**CLEC5A (C-type lectin domain family 5 member A) in Homo sapiens**

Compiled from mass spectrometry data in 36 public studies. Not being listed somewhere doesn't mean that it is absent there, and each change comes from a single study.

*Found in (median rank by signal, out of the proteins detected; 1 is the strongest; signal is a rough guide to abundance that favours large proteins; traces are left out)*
urine | #680 of 2000 (5 studies, 470 to 1300)
monocyte-derived macrophages | #1700 of 5800 (3 studies, 1000 to 4100)
blood neutrophils | #1600 of 3800 (9 studies, middle half 750 to 2100)
neutrophils | #1400 of 2900 (5 studies, 500 to 1900)
low-density neutrophils | #1600 of 3200 (1 study)
monocytes | #1700 of 3000 (1 study)
iPSC-derived microglia | #3300 of 6700 (2 studies, 2100 to 4500)
iPSC-derived macrophages | #3600 of 7200 (2 studies, 2400 to 4700)
vertebra | #3400 of 5700 (1 study)
TEX cells | #4100 of 6800 (1 study)
pelvis | #3700 of 5400 (1 study)

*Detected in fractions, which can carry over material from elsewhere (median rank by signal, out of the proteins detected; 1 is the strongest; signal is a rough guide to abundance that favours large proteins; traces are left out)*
monocytes, cell surface | #63 of 500 (1 study)

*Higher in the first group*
lung tumor vs normal tumor-adjacent tissue, in lung tissue of non-small cell lung cancer patients: 1.9× (n=25)
M1 polarization (LPS + IFN-gamma) vs M2 polarization (IL-4 + IL-13), in in vitro polarized macrophages derived from blood monocytes of healthy donors: 19× (n=3)
CAF-induced MDSC vs immature dendritic cells, in monocyte-derived myeloid cells from healthy human blood donors: quantified only in CAF-induced MDSC (n=3)
prostratin vs untreated, in human U1 promonocytic cells latently infected with HIV-1: 1.8× (n=3)

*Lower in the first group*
IFNα2a vs untreated, in cell surface-enriched proteins from primary human CD14+ monocytes cultured overnight: 2.7× (n=5)
venetoclax-azacitidine resistant subline vs parental, in human HL-60 acute myeloid leukemia cells: quantified only in parental (n=4)
large cell neuroendocrine carcinoma vs adenocarcinoma, in early-stage non-small cell lung cancer tumours: 1.5× (n=10)
IFNα2a vs untreated, in cell surface-enriched proteins from primary human pan-monocytes cultured overnight: 2.5× (n=2)